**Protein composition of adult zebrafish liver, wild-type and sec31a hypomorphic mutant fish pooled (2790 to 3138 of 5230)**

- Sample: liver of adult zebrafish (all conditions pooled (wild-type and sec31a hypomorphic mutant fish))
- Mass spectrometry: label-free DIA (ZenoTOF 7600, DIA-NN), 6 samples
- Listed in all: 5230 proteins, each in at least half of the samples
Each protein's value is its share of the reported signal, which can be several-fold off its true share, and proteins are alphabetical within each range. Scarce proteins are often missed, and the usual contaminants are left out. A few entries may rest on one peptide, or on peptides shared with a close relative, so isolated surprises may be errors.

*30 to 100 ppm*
- aatf (Apoptosis-antagonizing transcription factor) [A0A0R4IHH9]
- adpgk2 (ADP-dependent glucokinase) [E7F6M4]
- cald1a (Caldesmon 1a isoform X1) [A0A8M9Q078]
- ccdc9 (Coiled-coil domain-containing protein 9 isoform X2) [A0A8M9QPU7]
- cert1 (Ceramide transfer protein) [Q5M7Y0]
- coro7 (Coronin) [Q4KMD0]
- cyp2p7 (Cytochrome P450 2P7) [Q5TZ75]
- cyp2x8 (Cytochrome P450 2X8 precursor) [Q6GQM8]
- eif4ea (Eukaryotic translation initiation factor 4E-1A) [Q9DFS6]
- ela3l (Ela3l protein) [Q504D4]
- fam91a1 (Protein FAM91A1) [Q6TEP1]
- gapvd1 (GTPase-activating protein and VPS9 domain-containing protein 1) [A0A2R8Q516]
- gdap2 (Ganglioside-induced differentiation-associated protein 2) [Q66HX8]
- gga1 (ADP-ribosylation factor-binding protein GGA1) [A0A2R8QEJ6]
- hbs1l (HBS1-like protein) [F1Q5Z6]
- ldah (Lipid droplet-associated hydrolase) [B3DII8]
- lgals2b (Galectin) [Q7SXJ0]
- lrba (Neurobeachin) [A0A8M1RJV8]
- lrrfip1a (Leucine-rich repeat (in FLII)-interacting protein 1a) [A0A8M9PSV0]
- MATR3 [Q800H6]
- mprip (Myosin phosphatase Rho-interacting protein isoform X2) [A0A8M3BDY0]
- mrpl13 (Large ribosomal subunit protein uL13m) [Q504D1]
- mrpl40 (Large ribosomal subunit protein mL40) [Q66I86]
- mul3 (RING-type E3 ubiquitin transferase) [A0A8M2BIE5]
- nop14 (Nop14-like) [Q6DRP8]
- nop53 (Ribosome biogenesis protein NOP53) [Q32LR6]
- ogfod3 (Hypothetical LOC559344) [B3DIJ1]
- palm2akap2 (Palm2 and akap2 fusion) [A0A0R4ISM7]
- pargl (poly(ADP-ribose) glycohydrolase) [A0A0R4ITH7]
- patl1 (Protein PAT1 homolog 1) [A2RRV3]
- pctp (Phosphatidylcholine transfer protein) [B3DIL4]
- pnpla6 (lysophospholipase) [A0A8M2B6R2]
- ppcs (Phosphopantothenate--cysteine ligase) [Q1JPU8]
- sf3b6 (Splicing factor 3B subunit 6) [Q6IQM0]
- sh3kbp1 [A0A8M1RMS5]
- si:ch211-66e2.3 (Uncharacterized protein LOC100141487 precursor) [A4JYI9]
- si:ch73-44m9.1 [A0A8M3AMU3]
- slc7a2 (Cationic amino acid transporter 2) [Q5PR34]
- snx7 (Sorting nexin 7) [A0A0R4IBS8]
- tiprl (TIP41-like protein) [F1QRY4]
- ube2kb (Ubiquitin-conjugating enzyme E2 K) [Q5PR60]
- urah (5-hydroxyisourate hydrolase) [Q06S87]
- vps29 (Vacuolar protein sorting-associated protein 29) [Q7ZV68]
- wu:fb24e01 (Proline dehydrogenase) [A0A8M9QIL9]
- znf346 (Zinc finger protein 346) [A2RV29]

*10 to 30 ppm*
- aacs (Acetoacetyl-CoA synthetase) [A3QK15]
- abcb8 (Mitochondrial potassium channel ATP-binding subunit) [Q56A55]
- abcc12 (ATP-binding cassette sub-family C member 5) [F8W557]
- abi1a (Abl interactor 1a isoform X6) [A0A2R8Q1F3]
- abt1 (Activator of basal transcription 1) [Q503Z6]
- acap2b (Arf-GAP with coiled-coil, ANK repeat and PH domain-containing protein) [A7E2I2]
- acoxl (Acyl-coenzyme A oxidase) [A0A8N7T877]
- acp6 (Acid phosphatase 6, lysophosphatidic) [A8WG92]
- acss2l (Acetyl-coenzyme A synthetase) [A0A8M1P3X2]
- agpat5 (1-acyl-sn-glycerol-3-phosphate acyltransferase epsilon) [F1QDN6]
- agps (Alkylglycerone-phosphate synthase) [Q7ZVJ9]
- aldocb (Fructose-bisphosphate aldolase C-B) [Q8JH70]
- amy2al1 (Alpha-amylase) [Q7SYK9]
- apeh [A0A8M6Z7W7]
- appl1 (DCC-interacting protein 13-alpha) [A0A8M9PV15]
- arfip2b (Arfaptin-2b isoform X2) [A0A8M2B1P2]
- arhgef7b (Rho guanine nucleotide exchange factor 7b isoform X3) [A0A8M6Z512]
- asph (Aspartyl/asparaginyl beta-hydroxylase isoform X4) [A0A8M2BAF1]
- atp1a1a.3 (Sodium/potassium-transporting ATPase subunit alpha) [Q9DEY3]
- atp2b2 (Calcium-transporting ATPase) [B2CZB8]
- atxn2l (Ataxin 2-like) [Q6PFI6]
- bcap29 (Endoplasmic reticulum transmembrane protein) [Q4VBR6]
- bloc1s4 (Biogenesis of lysosome-related organelles complex 1 subunit 4) [Q6DBS6]
- bnip1b (BCL2-interacting protein 1b) [A0A0R4IG59]
- c4 (Complement C4-B isoform X2) [A0A8M9PCH5]
- cars2 (Probable cysteine--tRNA ligase, mitochondrial) [E7FC09]
- cdc40 (Pre-mRNA-processing factor 17) [Q5I0F8]
- cdc42ep1a (Cdc42 effector protein 1) [A0A8M2B274]
- cds1 (Phosphatidate cytidylyltransferase) [A0A8M1Q7N6]
- cgn (Cingulin) [Q1L8T5]
- chmp1a (Charged multivesicular body protein 1a) [Q6PHF0]
- chmp3 (Charged multivesicular body protein 3) [Q6NY88]
- chp1 (Calcineurin B homologous protein 1) [Q7T2F7]
- cnot3b (CCR4-NOT transcription complex subunit 3) [Q1LUD8]
- cnp (2',3'-cyclic-nucleotide 3'-phosphodiesterase) [A0A8M3B0U8]
- cntn2 (Contactin-3) [Q9W675]
- comtb (Catechol O-methyltransferase B) [A4IG53]
- comtd1 (Catechol O-methyltransferase domain-containing protein 1 precursor) [A0A8M1NUZ9]
- coq8b (Atypical kinase COQ8B, mitochondrial) [A3QJU3]
- ctsh (Pro-cathepsin H) [Q6NWF2]
- cul3 [B3DIU1]
- cyp2k16 (Cytochrome P450 2K16) [A0A0R4IQ63]
- cyp3c3 (unspecific monooxygenase) [A0A8M6Z4Z2]
- d2hgdh (D-2-hydroxyglutarate dehydrogenase, mitochondrial) [F1R1R3]
- dcaf13 (DDB1- and CUL4-associated factor 13) [Q803X4]
- dcaf8 (DDB1 and CUL4-associated factor 8) [F1QF18]
- dctn4 (Dynactin subunit 4) [Q561T8]
- ddx47 (Probable ATP-dependent RNA helicase DDX47) [Q502B4]
- dglucy (D-glutamate cyclase, mitochondrial) [A0A0R4IQ88]
- dis3l2 (DIS3-like exonuclease 2) [E7F350]
- dlg1 (Disks large homolog 1) [Q5PYH6]
- dlg3 (Disks large homolog 3 isoform X9) [A0A8M3AGS5]
- dnajc19 (Mitochondrial import inner membrane translocase subunit TIM14) [Q6PBT7]
- dpp9 (Dipeptidyl peptidase 9) [A0A2R8QP51]
- dsg2l (Desmoglein-2-like protein) [A0A8M2BIB6]
- dync1i2a (Dynein, cytoplasmic 1, intermediate chain 2a) [E7F6H7]
- ecpas (Ecm29 proteasome adaptor and scaffold) [B8A5L1]
- edc4 (Enhancer of mRNA-decapping protein 4) [Q1LUT1]
- ehd2b (EH domain-containing protein 2b) [Q6P3J7]
- ehd4 [A0A8N7TBW1]
- eif4e2rs1 (Eukaryotic translation initiation factor 4E type 2) [A0A8M6YXN8]
- eif4ebp1 (Eukaryotic translation initiation factor 4E-binding protein 1) [Q6PFS8]
- eif4g3a (Eukaryotic translation initiation factor 4 gamma, 3a) [A0A140LGN9]
- entpd1 (Ectonucleoside triphosphate diphosphohydrolase 1) [E7FG27]
- erap1b (Aminopeptidase) [A0A8M3B9L5]
- erh (Enhancer of rudimentary homolog) [Q98874]
- exoc3 (Exocyst complex component 3) [Q7ZVS2]
- exoc8 (Exocyst complex component 8) [A4IG64]
- exosc6 (Exosome complex component MTR3) [Q6P0I8]
- faf1 (FAS-associated factor 1 isoform X1) [A0A8M9QIJ3]
- fb82d02 (Uncharacterized protein LOC548348 isoform 1) [A0A8M2BEC0]
- fech (Ferrochelatase) [A0A8M9PIE9]
- fi17d03 (Uncharacterized protein isoform X1) [A0A8M2BG04]
- fkbp8 (peptidylprolyl isomerase) [Q6P3J6]
- flad1 (FAD synthase) [Q68EH8]
- flii (Protein flightless-1 homolog) [F8WK50]
- fuk [A0A8M3B6Y7]
- gadd45gip1 (Large ribosomal subunit protein mL64) [A0A8M1PVC0]
- gig2e (Gig2-like protein DreE) [A0A2R9YJN9]
- glsb (glutaminase) [F1RDU2]
- gltp (Glycolipid transfer protein) [A2BG43]
- gnas (Guanine nucleotide-binding protein G(s) subunit alpha) [A0A8M1PZ01]
- gnpnat1 (Glucosamine 6-phosphate N-acetyltransferase) [Q4VBJ4]
- golga4 (Golgin subfamily A member 4 isoform X1) [A0A8M2B3Z8]
- gpd2 (Glycerol-3-phosphate dehydrogenase, mitochondrial) [F1Q555]
- gpx1b (Glutathione peroxidase) [A0A8M1N295]
- grsf1 (G-rich RNA sequence-binding factor 1) [F8W4V6]
- gtf2a1 (General transcription factor IIA, 1) [Q7ZUK2]
- gtf2f1 (Transcription initiation factor IIF subunit alpha) [Q7ZV95]
- guk1a (Guanylate kinase) [A0A2R8QGR9]
- hdac6 (Protein deacetylase HDAC6) [F8W4B7]
- hnmt (Histamine N-methyltransferase) [Q6DC37]
- ifrd2 (Interferon-related developmental regulator 2) [A0A0R4IV16]
- immp2l (Mitochondrial inner membrane protease subunit 2) [Q6AZD4]
- ipo4 (Importin-4) [F1QIP3]
- isca2 (Iron-sulfur cluster assembly 2 homolog, mitochondrial) [A0A8M1P3Z0]
- ist1 (IST1 homolog) [F1R0S8]
- itchb (E3 ubiquitin-protein ligase) [U6C7R6]
- itgb1b.2 (Integrin beta) [A0A8M9QHH8]
- itsn1 [A0A8M2BIA8]
- kctd12.2 (Potassium channel tetramerisation domain-containing 12.2) [Q561T3]
- kyat3 (Kynurenine--oxoglutarate transaminase 3) [Q7T3E5]
- lclat1 (Lysocardiolipin acyltransferase 1) [Q6NYV8]
- lcmt1 (Leucine carboxyl methyltransferase 1) [Q66L53]
- leg1b (Protein leg1b) [Q4QRF7]
- lgals8a (Galectin) [X1WD11]
- lgals9l3 (Galectin) [Q6TLH6]
- LOC100329848 [A0A8M9PGS2]
- LOC100332358 [A0A8M9Q8S1]
- LOC100334014 [A0A8M1RN22]
- LOC100535353 [A0A8M6Z144]
- LOC101882012 [A0A8M2BLS3]
- LOC110439041 [A0A8M9PVV8]
- LRP6 [D0EWS1]
- lrrc57 (Leucine-rich repeat-containing protein 57) [Q6DHL5]
- lyrm5a (LYR motif-containing protein 5A) [Q503U1]
- lzic (Protein LZIC) [Q6DHH7]
- lztfl1 (Leucine zipper transcription factor-like protein 1) [Q7ZV21]
- mapk1 (Mitogen-activated protein kinase) [Q7ZW72]
- mat2b (Methionine adenosyltransferase 2 subunit beta) [Q5BJJ6]
- mbnl1 (Muscleblind-like protein 1 isoform A) [A5YC46]
- mcamb (Melanoma cell adhesion molecule b isoform X1) [A0A8M2B4F9]
- me3 (Malic enzyme) [A4QPA0]
- metap2 [Q7SXK1]
- mettl1 (tRNA (guanine-N(7)-)-methyltransferase) [Q5XJ57]
- mif (Macrophage migration inhibitory factor) [Q0ZBR7]
- mob1a (MOB kinase activator 1A) [Q7ZV70]
- mpc2b (Mitochondrial pyruvate carrier) [Q7ZUJ3]
- mpi (Mannose-6-phosphate isomerase) [Q3ZB95]
- mrpl18 (Large ribosomal subunit protein uL18m) [E9QDQ8]
- mrpl23 (Large ribosomal subunit protein uL23m) [Q6IQS9]
- mrpl28 (Large ribosomal subunit protein bL28m) [Q503Y2]
- mrpl41 (Large ribosomal subunit protein mL41) [Q502B0]
- mrpl48 (Large ribosomal subunit protein mL48) [Q5EAS0]
- mrpl53 (Large ribosomal subunit protein mL53) [Q66I54]
- mrps10 (Small ribosomal subunit protein uS10m) [Q5SPH9]
- mrps21 (28S ribosomal protein S21, mitochondrial) [F1QKS9]
- mrps25 (Small ribosomal subunit protein mS25) [Q567W4]
- mrps7 (Small ribosomal subunit protein uS7m) [Q498Z6]
- mrps9 (Small ribosomal subunit protein uS9m) [Q0P4B8]
- mta2 (Metastasis-associated protein MTA2 isoform X2) [A0A8M2BJH3]
- mtfr1l (Mitochondrial fission regulator 1-like) [Q7T3E8]
- naa15b (N-alpha-acetyltransferase 15, NatA auxiliary subunit b) [A0A0R4I9S5]
- naga (Alpha-galactosidase) [A0A0R4IJL2]
- nap1l4b (Nucleosome assembly protein 1-like 4b isoform X4) [A0A8M3B448]
- nbas (NBAS subunit of NRZ tethering complex) [Q5TYW4]
- ncbp2as2 (Si:ch211-162e15.3) [A0A0R4IQN0]
- noc4l (Nucleolar complex protein 4 homolog) [Q4VBT2]
- nol11 (Nucleolar protein 11-like) [Q4V9P9]
- nol6 (Nucleolar protein 6) [F1Q4S6]
- nosip (Nitric oxide synthase-interacting protein) [Q5U3S7]
- nots (Nothepsin) [Q9DDE2]
- nub1 (NEDD8 ultimate buster 1) [A0A8M3AW93]
- nup155 (Nuclear pore complex protein Nup155) [A0A8M2BGI9]
- nup58 (Nucleoporin p58/p45 isoform X2) [A0A8M2B9L0]
- nup88 (Nucleoporin 88) [A2CEI4]
- ociad1 (OCIA domain-containing protein 1) [Q6NYD7]
- odr4 (Protein odr-4 homolog) [A0A8M1PHG1]
- osbpl9 (Oxysterol-binding protein) [A0A2R8Q9E0]
- p65 [A0A8M2BI19]
- paf1 (RNA polymerase II-associated factor 1 homolog) [Q4U0S5]
- palmdb (Palmdelphin isoform X1) [A0A8M2B9Y0]
- pcna (Proliferating cell nuclear antigen) [Q9PTP1]
- pcyt2 (ethanolamine-phosphate cytidylyltransferase) [Q5XJC6]
- pdcd10b (Programmed cell death protein 10-B) [Q6NWL1]
- pdcd11 (Protein RRP5 homolog) [A0A8M1NCQ8]
- phkg1b (phosphorylase kinase) [A0A8M3AWT9]
- pi4kaa (Phosphatidylinositol 4-kinase alpha) [A0A8M2BJV9]
- picalma (Phosphatidylinositol-binding clathrin assembly protein) [A0A8M3AWV9]
- piezo2b (Piezo-type mechanosensitive ion channel component 2 isoform X4) [A0A8M9P2A0]
- pleca (Plectin) [A0A286YBE9]
- pnpla7b (lysophospholipase) [A0A8N7T7U6]
- poldip3 (Polymerase delta-interacting protein 3 isoform X1) [A0A8M3AQ58]
- polr2a (DNA-directed RNA polymerase subunit) [A0A0R4IMS9]
- ppip5k1b (Inositol hexakisphosphate and diphosphoinositol-pentakisphosphate kinase) [A0A8M9PEE4]
- ppme1 (Protein phosphatase methylesterase 1) [Q7ZV37]
- ppp1r12a (Protein phosphatase 1 regulatory subunit 12A) [Q6DRG7]
- ppp1r7 (Protein phosphatase 1 regulatory subunit 7) [Q32PL1]
- ppp2r2d (Serine/threonine-protein phosphatase 2A 55 kDa regulatory subunit B delta isoform) [Q6NY64]
- ppp2r5d (Serine/threonine protein phosphatase 2A regulatory subunit) [Q6NWX4]
- ppp2r5ea (Serine/threonine protein phosphatase 2A regulatory subunit) [Q8AXX6]
- ppp3r1b (Calcineurin subunit B type 1b isoform X1) [A0A8M2B6Z6]
- pptc7 (Protein phosphatase PTC7 homolog) [Q5U3N5]
- prmt5 (Protein arginine N-methyltransferase 5) [Q503E3]
- Prorsd1 (Prolyl-tRNA synthetase associated domain-containing protein 1) [Q6PFS2]
- prox1a (Prospero homeobox 1a) [F1QAE1]
- prpf4bb (Serine/threonine-protein kinase PRP4 homolog) [Q7ZUL4]
- prss59.1 (trypsin) [F1R894]
- psmd5 (26S proteasome non-ATPase regulatory subunit 5) [Q6DHD2]
- psmd9 (26S proteasome non-ATPase regulatory subunit 9) [A0A8M2BGF5]
- psme4b (Proteasome activator complex subunit 4B) [F1R2X6]
- ptbp1a (Polypyrimidine tract-binding protein 1) [A0A8M9QFQ9]
- ptgfrna (Prostaglandin F2 receptor inhibitor) [F1QD15]
- ptpn13 (Tyrosine-protein phosphatase non-receptor type 13) [A0A0R4IPR0]
- ptpn6 (Tyrosine-protein phosphatase non-receptor type) [A0A2R8Q2T0]
- pum1 (Pumilio homolog 1) [A0A0R4IWL6]
- pvalb3 (Parvalbumin) [Q7ZT36]
- rab31 (Ras-related protein Rab-31 isoform X1) [A0A8N7UW24]
- rab3gap1 (Rab3 GTPase-activating protein catalytic subunit) [Q6NUV0]
- rab3gap2 (Rab3 GTPase-activating protein non-catalytic subunit isoform X1) [A0A8M6YTS4]
- rab8b (small monomeric GTPase) [A5PLC7]
- rab9a (small monomeric GTPase) [Q0P458]
- rabgef1 (Rab5 GDP/GTP exchange factor isoform X6) [A0A8M2BJU6]
- rasa1a (Ras GTPase-activating protein 1) [F1R3X3]
- rbm12 (RNA binding motif protein 12) [Q6XLI5]
- rbm12bb (RNA binding motif protein 12B) [E7F6E2]
- rbm22 (Pre-mRNA-splicing factor RBM22) [Q6NZZ9]
- rbms2a (RNA-binding motif, single stranded-interacting protein 2a) [E7F112]
- rhogc (Rho-related GTP-binding protein RhoG) [Q803L7]
- rnf40 (E3 ubiquitin protein ligase) [Q08CR1]
- rock1 (Rho-associated protein kinase) [A0A0R4IVY5]
- rragca (Ras-related GTP-binding protein) [Q502N9]
- rrp1 (Ribosomal RNA processing protein 1 homolog A) [A0A8M9QJV2]
- rrp15 (RRP15-like protein) [Q7ZV20]
- rxrgb (Retinoic acid receptor RXR-gamma-B) [Q6DHP9]
- sart1 (Spliceosome-associated factor 1, recruiter of U4/U6.U5 tri-snRNP) [Q6DG11]
- sdad1 (Protein SDA1 homolog) [Q6NV26]
- septin10 (Septin) [Q568B3]
- serpina10b (Protein Z-dependent protease inhibitor) [A0A8M3AK66]
- serpinb1 (Leukocyte elastase inhibitor) [Q6DG30]
- setd3 (Actin-histidine N-methyltransferase) [Q7SXS7]
- sfxn3 (Sidoreflexin) [A1L257]
- sh3glb1a (Endophilin-B1) [A0A8M3AW37]
- sh3pxd2a (SH3 and PX domain-containing protein 2A) [Q1LYG0]
- shc1 (SHC-transforming protein 1) [A0A8M3AJ37]
- si:ch211-105c13.3 (Si:ch211-105c13.3) [E7FAE7]
- si:ch211-160o17.2 (Inositol polyphosphate 1-phosphatase) [A0A8N7TAF6]
- si:ch211-194m7.8 (Olfactomedin-4) [A0A8M6Z4H1]
- si:ch211-216l23.2 (Si:ch211-216l23.2) [A0A8M1N9Z2]
- si:ch211-240l19.6 (Novel protein) [Q5RI59]
- si:ch211-240l19.8 (Novel protein) [Q5RI57]
- si:ch211-71n6.4 (Carboxylic ester hydrolase) [A0A0R4IYT8]
- si:ch211-74m13.1 (Intercellular adhesion molecule 1 isoform X2) [F6PEJ8]
- si:ch211-91p5.3 (Si:ch211-91p5.3) [A0A2R8QA84]
- si:dkey-122a22.2 (Uncharacterized protein si:dkey-122a22.2 isoform X2) [A0A8M3AQZ6]
- si:dkey-157l19.2 (Uncharacterized protein si:dkey-157l19.2) [A0A8N7T7K5]
- si:dkey-17o15.2 (Si:dkey-17o15.2) [A0A8M9PK10]
- si:dkey-251i10.3 (Uncharacterized protein isoform X1) [A0A8M2BCW9]
- si:dkey-58f10.7 (Uncharacterized protein isoform X1) [A0A8M2BCN1]
- si:dkeyp-50d11.2 (Calpain-1 catalytic subunit) [A0A8M9PQ01]
- sigmar1 (Sigma non-opioid intracellular receptor 1) [Q7ZWG9]
- sil1 (Nucleotide exchange factor SIL1) [A0A0G2KDW7]
- skic2 (SKI2 homolog, superkiller viralicidic activity 2-like) [F1R881]
- slc1a3a (Amino acid transporter) [Q6P4V2]
- slc20a2 (Phosphate transporter) [F1Q836]
- slc25a46 (Mitochondrial outer membrane protein SLC25A46) [Q6DGU5]
- slmapa (Sarcolemmal membrane-associated protein) [A0A2R8QQ99]
- smndc1 (Survival of motor neuron-related-splicing factor 30) [Q7ZV80]
- snrpc (U1 small nuclear ribonucleoprotein C) [Q8JGS0]
- sntb2 (Beta-2-syntrophin) [E7FDL7]
- snx9b (Sorting nexin) [A0A8M2BI00]
- sona (Si:dkey-67c22.2) [A0A8N7UZ56]
- soul4 (SOUL4) [F2XG13]
- stk24b (Serine/threonine-protein kinase 24) [A0A0R4IN78]
- stra6l (STRA6-like isoform X2) [A0A8M2B6K3]
- stx18 (Syntaxin-18) [Q4VBI7]
- stx7l (Syntaxin-7) [A0A0A0MPL4]
- sugt1 (Protein SGT1 homolog) [Q5U3E4]
- surf1 (SURF1-like protein) [A1L248]
- svild (Supervillin d) [A0A0R4ICW1]
- swap70b (Switch-associated protein 70) [Q1LYE0]
- tango2 (Transport and Golgi organization protein 2 homolog) [Q6AXK1]
- tfdp1a (Transcription factor) [Q803N1]
- timm21 (Mitochondrial import inner membrane translocase subunit Tim21) [E7F4T6]
- timm50 (Mitochondrial import inner membrane translocase subunit TIM50) [Q6NWD4]
- tmed8 (Protein TMED8 isoform X1) [A0A2R8QAR5]
- tmem259 (Membralin isoform X1) [E7FCD1]
- tomm20b (Mitochondrial import receptor subunit TOM20 homolog B) [Q6DH66]
- tomm6 (Mitochondrial import receptor subunit TOM6 homolog) [X1WBS5]
- tpd52 (Tumor protein D52) [A0A0R4IDA7]
- tpmt.2 (thiopurine S-methyltransferase) [Q5XJQ2]
- tpra (Nucleoprotein TPR) [A0A8M3AQ68]
- trappc13 (Trafficking protein particle complex subunit 13) [Q6PBY7]
- trmt13 (tRNA:m(4)X modification enzyme TRM13) [Q58EK9]
- tstd1 (Novel protein similar to human KAT protein) [B8A5G0]
- tubb1 (Tubulin beta chain) [E7FC32]
- ubap2l (Ubiquitin-associated protein 2-like isoform X1) [A0A8M2B5X1]
- ube2h (Ubiquitin-conjugating enzyme E2 H) [Q7ZUF3]
- ube2nb (Ubiquitin-conjugating enzyme E2N-like) [Q7T3F3]
- ubr4 (E3 ubiquitin-protein ligase UBR4 isoform X14) [A0A8M3AVE1]
- ubxn6 (UBX domain-containing protein 6) [Q1LYI0]
- ugt5a4 (UDP-glucuronosyltransferase) [D3XD96]
- upf3b (Regulator of nonsense transcripts 3B) [F1QNX7]
- usp10 (Ubiquitin carboxyl-terminal hydrolase) [A0A0R4IVE2]
- usp24 (Ubiquitin carboxyl-terminal hydrolase 24) [A0A8M1RKY0]
- utp25 (U3 small nucleolar RNA-associated protein 25 homolog) [Q6PEH4]
- vasp [A4QN64]
- vaspb (Vasodilator-stimulated phosphoprotein) [A0A8M2BKY8]
- vimp (Selenoprotein S) [Q0VFV6]
- vps45 (Vacuolar protein sorting-associated protein 45) [A8E7N5]
- vps4a (vesicle-fusing ATPase) [Q08BZ6]
- wdr46 (WD repeat-containing protein 46) [Q6PGU5]
- wipi2 (WD repeat domain phosphoinositide-interacting protein 2) [A0A8M1P910]
- wu:fi46h04 [A0A8M9P2V3]
- wu:fj33a08 (Tubulin beta chain) [Q6PE34]
- xrcc5 (X-ray repair cross-complementing protein 5) [A0A0R4IB13]
- zc3h7bb (Zinc finger CCCH-type-containing 7Bb) [E7F4T4]
- zgc:110319 (NFU1 iron-sulfur cluster scaffold homolog, mitochondrial) [B8A6A3]
- zgc:136472 [A0A8M9PWN5]
- zgc:165582 (Fucosyltransferase) [A7E281]
- zgc:171534 (Uncharacterized protein LOC100141330) [A8KB42]
- zgc:77929 (UPF0669 protein C6orf120 homolog) [Q6NZZ3]
- zmat4a (Zinc finger matrin-type protein 4) [A0A8M1RSK1]
- znf638 (Si:ch211-212k18.4) [A0A0R4IZ89]